Mus musculus Heme A synthase COX15 (Cox15)

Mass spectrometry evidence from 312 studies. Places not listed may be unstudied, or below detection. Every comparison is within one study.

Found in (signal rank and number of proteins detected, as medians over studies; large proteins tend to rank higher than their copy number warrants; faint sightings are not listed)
• corpus callosum  no. 660 of 4500 (1 study)
• gastric epithelial cells  no. 920 of 4400 (1 study)
• lung adenocarcinoma cells  no. 1200 of 5500 (1 study)
• mixed forebrain culture  no. 1100 of 3300 (1 study)
• hematopoietic progenitor cells  no. 1700 of 6600 (1 study)
• Ba/F3 cells  no. 1500 of 4900 (1 study)
• hepatocytes  no. 1800 of 6600 (3 studies, 1100 to 2800)
• left ventricle  no. 1600 of 5100 (2 studies, 1400 to 1900)
• osteoclasts  no. 1400 of 3400 (1 study)
• brown adipose tissue  no. 1700 of 4700 (7 studies, 1200 to 2300)
• kidney  no. 1900 of 5200 (24 studies, middle half 1500 to 2400)
• kidney tubules  no. 2100 of 6100 (2 studies)
• intestinal epithelial cells  no. 2300 of 7300 (1 study)
• lung tumor  no. 2000 of 5500 (1 study)
• GT1-7 cells  no. 1900 of 4200 (1 study)
• Hepa 1-6 cells  no. 2300 of 6100 (2 studies, 2100 to 2400)
• colon (Mus musculus with Citrobacter rodentium)  no. 2000 of 4700 (1 study)
• KPK cells  no. 1800 of 3700 (1 study)
• adipose tissue  no. 2400 of 6500 (1 study)
• heart left ventricle  no. 1900 of 3900 (4 studies, 560 to 1900)
• small intestine epithelium  no. 2200 of 4900 (1 study)
• granulosa cells  no. 1800 of 3200 (1 study)
• Neuro-2a cells  no. 2700 of 7200 (2 studies, 2200 to 3100)
• IMG microglial cells  no. 2800 of 7700 (2 studies, 2100 to 3500)
• soleus muscle  no. 2300 of 5000 (3 studies, 2200 to 2800)
• heart infarct border zone  no. 1700 of 2900 (1 study)
• MEF cells  no. 2300 of 5100 (1 study)
• glomerulus  no. 2100 of 4200 (3 studies, 1100 to 3800)
• primary neurons  no. 3100 of 9200 (1 study)
• heart  no. 2200 of 4500 (20 studies, middle half 2000 to 2600)
• Th17 cells  no. 1800 of 3100 (1 study)
• Hoxb8 progenitor cells  no. 2300 of 4800 (1 study)
• colon epithelial cells  no. 2300 of 4700 (5 studies, 2100 to 3500)
• KP-1 cells  no. 2000 of 3600 (1 study)
• NSC-34 cells  no. 2700 of 6300 (1 study)
• colon epithelium (Mus musculus with Citrobacter rodentium)  no. 2700 of 6300 (1 study)
• spinal cord stem cell cultures  no. 2400 of 4900 (1 study)
• AML12 cells  no. 2600 of 5600 (2 studies, 2200 to 3000)
• Hoxb8-derived neutrophils  no. 2200 of 3900 (1 study)
• reticulocytes  no. 1900 of 2700 (1 study)
• BV-2 cells  no. 2800 of 6200 (3 studies, 2000 to 3000)
• large intestine  no. 3100 of 7300 (1 study)
• right ventricle  no. 2500 of 4800 (2 studies, 1900 to 3200)
• brain endothelial cells  no. 2700 of 5500 (3 studies, 2000 to 3900)
• podocytes  no. 2200 of 3500 (1 study)
• N9 microglia  no. 2900 of 6300 (1 study)
• brainstem  no. 2600 of 5000 (2 studies, 2200 to 3000)
• cardiac outflow tract  no. 2900 of 6200 (1 study)
• pancreatic cancer cells  no. 3100 of 7100 (1 study)
• cancer-associated fibroblasts  no. 2800 of 5500 (1 study)
• NIH-3T3 cells  no. 2900 of 5800 (4 studies, 2100 to 4600)
• gastrocnemius muscle  no. 2500 of 4300 (2 studies, 2100 to 2800)
• subcutaneous adipose tissue  no. 3600 of 8700 (1 study)
• liver  no. 2900 of 5700 (51 studies, middle half 2400 to 3300)
• bEnd.3 cells  no. 2800 of 5300 (2 studies, 2600 to 3000)
• spinal cord macrophages  no. 3500 of 8400 (1 study)
• diaphragm  no. 3100 of 6100 (1 study)
• anterior presomitic mesoderm  no. 3400 of 7500 (1 study)
• small intestine  no. 3100 of 6000 (2 studies, 2600 to 3500)
• visceral adipose tissue  no. 3700 of 8700 (1 study)
• intestinal organoids  no. 2900 of 5300 (2 studies, 2400 to 3400)
• thoracic aorta  no. 3600 of 7900 (1 study)
• mesangial cells  no. 2400 of 3500 (1 study)
• embryonic stem cells  no. 3100 of 6000 (12 studies, middle half 2800 to 4000)
• cardiomyocytes  no. 2500 of 3900 (2 studies, 1100 to 4000)
• cortical neurons  no. 3300 of 6500 (4 studies, 2500 to 4300)
• neural retina  no. 3200 of 6200 (2 studies, 2800 to 3600)
• tenocytes  no. 3200 of 6200 (1 study)
• spinal cord neural stem cells  no. 3000 of 5400 (1 study)
• dorsal root ganglion  no. 3800 of 8800 (2 studies, 3600 to 4000)
• colon  no. 3700 of 8200 (4 studies, 3200 to 4700)
• cultured hippocampal neurons  no. 2700 of 4400 (1 study)
• liver-recruited macrophages  no. 2800 of 4600 (1 study)
• ML-1 cells  no. 3500 of 7000 (1 study)
• Paneth cells  no. 2900 of 4600 (1 study)
• somites  no. 3700 of 7500 (1 study)
• cortex  no. 3500 of 6700 (1 study)
• embryonic fibroblasts  no. 3600 of 6900 (10 studies, middle half 2900 to 3900)
• splenic red pulp macrophages  no. 3500 of 6400 (1 study)
• primary hepatocytes  no. 3100 of 4900 (2 studies, 2800 to 3400)
• embryo head  no. 3800 of 7400 (1 study)
• gastruloids  no. 3100 of 5000 (1 study)
• glomeruli  no. 4400 of 9700 (1 study)
• mIMCD3 cells  no. 3300 of 5400 (1 study)
• pancreatic islets  no. 4100 of 8400 (3 studies, 4000 to 4300)
• pancreatic cancer organoids  no. 3200 of 5100 (1 study)
• hippocampus  no. 3700 of 6700 (8 studies, middle half 3200 to 4300)
• posterior presomitic mesoderm  no. 3900 of 7400 (1 study)
• cerebral cortex  no. 3800 of 6800 (4 studies, 2800 to 4400)
• jejunum  no. 4000 of 7600 (2 studies, 3600 to 4400)
• MutuDC cells  no. 3800 of 6400 (1 study)
• fibroblasts  no. 3700 of 6400 (2 studies, 3200 to 4300)
• Paneth cells (Mus musculus with Salmonella enterica)  no. 3200 of 4600 (1 study)
• cortical neurons (Mus musculus with West Nile virus)  no. 3300 of 4800 (1 study)
• proximal colon  no. 3600 of 5900 (1 study)
• brain  no. 3900 of 6900 (13 studies, middle half 3300 to 4800)
• retina  no. 3900 of 6700 (4 studies, 2400 to 4700)
• B16-F10 cells  no. 4100 of 7400 (1 study)
• γδT17 cells  no. 3700 of 6100 (1 study)
• CD4+ T cells  no. 3900 of 6600 (2 studies)
• stomach  no. 4200 of 7700 (2 studies, 2800 to 5600)
• small cell lung cancer cells  no. 3600 of 5700 (1 study)
• microglia  no. 4100 of 7400 (3 studies, 2000 to 4500)
• LM3 cells  no. 3700 of 5800 (1 study)
• cerebellum  no. 4000 of 6900 (3 studies, 3700 to 4500)
• Th2 cells  no. 4100 of 7100 (1 study)
• B cells  no. 4200 of 7500 (1 study)
• MIN6 cells  no. 4500 of 8300 (1 study)
• cytotoxic T cells  no. 3900 of 6400 (4 studies, 3300 to 4300)
• hippocampal neurons  no. 4200 of 7300 (2 studies, 3900 to 4500)
• CGR8 cells  no. 3800 of 6000 (1 study)
• round spermatids  no. 4100 of 7000 (1 study)
• ovary  no. 4100 of 6900 (2 studies, 2800 to 5400)
• spleen  no. 4500 of 8400 (4 studies, 3400 to 5200)
• distal colon  no. 3800 of 6000 (1 study)
• lung fibroblasts  no. 4200 of 7100 (1 study)
• B16 cells  no. 3700 of 5600 (1 study)
• gonadal white adipocytes  no. 4400 of 7600 (1 study)
• cortical astrocytes  no. 4100 of 6500 (1 study)
• head  no. 3900 of 5800 (1 study)
• pancreas  no. 4600 of 7900 (1 study)
• lung  no. 4100 of 6500 (6 studies, 1900 to 4900)
• ileum  no. 4000 of 6100 (1 study)
• bone marrow-derived macrophages  no. 4600 of 7800 (3 studies, 3900 to 5300)
• hepatoma cells  no. 4800 of 8600 (1 study)
• spermatogonia  no. 4400 of 7300 (1 study)
• CD8+ T cells  no. 4300 of 6800 (8 studies, middle half 3700 to 4500)
• T cells  no. 4300 of 6500 (2 studies, 4200 to 4300)
• blood myeloid cells  no. 4100 of 6000 (1 study)
• cultured microglia  no. 4500 of 7000 (1 study)
• kidney glomerulus  no. 5000 of 8800 (1 study)
• peritoneal macrophages  no. 4400 of 6800 (1 study)
• prefrontal cortex  no. 4200 of 6200 (1 study)
• thalamus  no. 5100 of 8800 (1 study)
• lymph node T cells  no. 4600 of 7000 (1 study)
• bone marrow  no. 4900 of 7600 (2 studies, 4300 to 5500)
• striatum  no. 5100 of 8300 (2 studies, 4900 to 5400)
• activated B cells  no. 5100 of 7800 (2 studies, 4700 to 5400)
• blood progenitor cells  no. 5500 of 8300 (1 study)
• thymus  no. 5500 of 8000 (1 study)
• testis  no. 6000 of 8900 (2 studies, 4700 to 7300)

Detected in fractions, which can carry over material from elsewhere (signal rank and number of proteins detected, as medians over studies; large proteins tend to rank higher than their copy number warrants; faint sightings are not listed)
• brown adipocytes, mitochondria  no. 480 of 3200 (1 study)
• kidney, extracted fraction  no. 410 of 2300 (1 study)
• brain microvessels, microvascular fragments  no. 2000 of 9100 (1 study)
• small intestinal epithelial cells, membranes  no. 1800 of 6400 (1 study)
• embryonic stem cells, nucleus  no. 2000 of 6700 (1 study)
• bone marrow, membranes  no. 2400 of 8500 (1 study)

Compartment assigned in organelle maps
• mitochondrion  liver, E14TG2a cells

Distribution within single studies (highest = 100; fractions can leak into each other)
• kidney 100, liver 59, brain 44
• kidney 100, thymus 3, spleen 2
• BV-2 cells 100, cultured microglia 18, microglia 10
• kidney 100, liver 60, brain 33
• dorsal spinal cord 100, dorsal root ganglion 77, sciatic nerve 16
• fractions of 4T1 cells: 2800 g pellet 100, blebbisomes 87, motile vesicles 54, large extracellular vesicles 25, down to small extracellular vesicles 14

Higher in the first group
• LPS + IL-4 stimulation vs naive — primary B cells from mouse lymph nodes, activated in culture — 3.7× (n=3)
• activated vs naive — primary B cells from mouse lymph nodes — 1.5× (n=3)
• LPS and IL-4 (24 h) vs naive — CD19+ B cells sorted from lymph nodes of adult C57BL/6 mice — 2× (n=3)
• anti-CD40 (40 h) vs naive — B cells purified from lymph nodes of adult C57BL/6 mice — 2× (n=3)
• anti-CD40 + IL-4 (40 h) vs naive — B cells purified from lymph nodes of adult C57BL/6 mice — 3.4× (n=3)
• anti-IgM (40 h) vs naive — B cells purified from lymph nodes of adult C57BL/6 mice — 3.6× (n=3)
• anti-IgM + anti-CD40 (40 h) vs naive — B cells purified from lymph nodes of adult C57BL/6 mice — 4.1× (n=3); this study has 2 more such comparisons
• cold (6 °C) for 7 days vs thermoneutrality (30 °C) — crude mitochondrial fraction from brown adipose tissue of adult mice — quantified only in cold 7 d (n=3)
• CD3/CD28 activation for 24 h vs non-stimulated, empty vector — primary CD4+ T cells from mice transduced with an empty vector — 1.5× (n=4)
• CD3/CD28 activation for 48 h vs non-stimulated, empty vector — primary CD4+ T cells from mice transduced with an empty vector — 1.8× (n=4)
• CD3/CD28 stimulation for 48 h vs not stimulated, Foxk1 knockout — CD8+ T cells from wild-type mice — 3× (n=4)
• CYLD-deficient vs wild-type, day 3 of reprogramming — mouse embryonic fibroblasts and early iPSC colonies during reprogramming with Yamanaka factors — 1.7× (n=3)
• CYLD-deficient vs wild-type, day 4 of reprogramming — mouse embryonic fibroblasts and early iPSC colonies during reprogramming with Yamanaka factors — 1.5× (n=3)
• day 3 vs day 0 of reprogramming, wild-type — mouse embryonic fibroblasts and early iPSC colonies during reprogramming with Yamanaka factors — 2.2× (n=3)
• day 3 vs day 0 of reprogramming, CYLD-deficient — mouse embryonic fibroblasts and early iPSC colonies during reprogramming with Yamanaka factors — 2× (n=3)
• CHIR99021 only (PD0325901 withdrawn) for 3 days vs 2iL — mouse E14Tg2a embryonic stem cells — 1.8× (n=3)
• PD0325901 only (CHIR99021 withdrawn) for 3 days vs 2iL — mouse E14Tg2a embryonic stem cells — 1.7× (n=3)
• Polrmt knockout vs control — Percoll-purified mitochondria from hearts of mice — 3.5× (n=9)
• Tfam knockout vs control — Percoll-purified mitochondria from hearts of mice — quantified only in Tfam KO (n=2)
• Lrpprc knockout vs control — Percoll-purified mitochondria from hearts of mice — 1.8× (n=3)
• Lrpprc knockout vs control at 7 weeks of age — Percoll-purified mitochondria from hearts of mice — 2.3× (n=4)
• 4 weeks vs 1 week of age — kidney of C57BL/6J mice — 2× (n=10)
• IMT vs vehicle, both on a chow diet — liver tissue of adult male C57BL/6N mice on a chow diet — 3× (n=3)
• IMT vs vehicle, both on a high-fat diet — liver tissue of adult male C57BL/6N mice on a high-fat diet — 3.3× (n=3)
• IMT vs vehicle, both on a chow diet — ultrapure mitochondria isolated from liver of adult male C57BL/6N mice on a chow diet — 2.8× (n=3)
• IMT vs vehicle, both on a high-fat diet — ultrapure mitochondria isolated from liver of adult male C57BL/6N mice on a high-fat diet — 2.6× (n=3)
• liver-specific Lonp1 knockout vs wild type — liver of mice — 3.3× (n=3)
• tirapazamine-resistant subline (kept in 5 µM tirapazamine) vs parental line — mouse MH22a hepatoma cells — 1.3× (n=3)
• zygotene vs leptotene spermatocytes — sorted male germ cells from mouse testis — 4.8× (n=3)
• early pachytene vs zygotene spermatocytes — sorted male germ cells from mouse testis — 1.8× (n=3)
• cold (5 °C) vs thermoneutral (30 °C), 3 weeks — subcutaneous white adipose tissue of male C57BL/6J mice — 3.3× (n=5)
• Mov10l1 conditional knockout vs littermate control — testes of adult mice — 1.6× (n=5)

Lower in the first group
• wild-type C. rodentium-attached cells (6 dpi) vs uninfected — EpCAM+ colonic epithelial cells sorted from distal colon of C57BL/6 mice — 1.4× (n=3)
• Usp30 knockout vs wild type, IL-2 maintained — in vitro activated cytotoxic T lymphocytes from mouse, maintained in IL-2 — 5.6× (n=4)
• Usp30 knockout vs wild type, both restimulated with anti-CD3 for 4.5 h — in vitro activated cytotoxic T lymphocytes from mouse, maintained in IL-2 — 3.3× (n=4)
• Usp30 knockout vs wild type, both restimulated with anti-CD3 for 4.5 h plus cycloheximide — in vitro activated cytotoxic T lymphocytes from mouse, maintained in IL-2 — 3.5× (n=4)
• medium from Atg7 knockout adipocytes vs medium from wild type adipocytes, both on high-fat diet — medium conditioned for 24 h by gonadal white adipose tissue adipocytes from high-fat-diet-fed mice — 2× (n=4)
• heterozygous Chchd10 mutant knock-in vs wild type — heart tissue of mice — 1.9× (n=4)
• Alpk3 W1538X mutant (control AAV9) vs wild type — hearts of adult C57BL/6J mice — 1.5× (n=5)
• Apc/Smad4 intestinal cancer cachexia vs wild-type littermates, males — liver of C57BL/6N-background mice — 1.4× (n=2)

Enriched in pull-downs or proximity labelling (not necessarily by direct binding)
• photocatalyst CAT-S labeling vs no-catalyst control — streptavidin pull-downs of mitochondrial proximity-labeled proteins from dissociated kidney cells of healthy C57BL/6 mice — 3.7× (n=3)

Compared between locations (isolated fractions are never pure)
• MoVes vs large EVs — extracellular vesicles from mouse 4T1 breast cancer cells — 1.9× higher (n=3)
• brain capillary fraction vs whole brain lysate — Mus musculus — 1.5× higher (n=4)
• isolated brain endothelial cells vs full brain tissue — Mus musculus — 2.4× higher (n=4)
• kidney vs brain — Mus musculus — 2.2× higher (n=2)
• kidney vs brain — Mus musculus — 3× higher (n=2)
• liver vs brain — Mus musculus — 1.3× higher (n=2)
• liver vs brain — Mus musculus — 1.8× higher (n=2)
• mesangial cells vs endothelial cells — Mus musculus — 1.9× higher (n=5)
• podocytes vs endothelial cells — Mus musculus — 2.5× higher (n=5)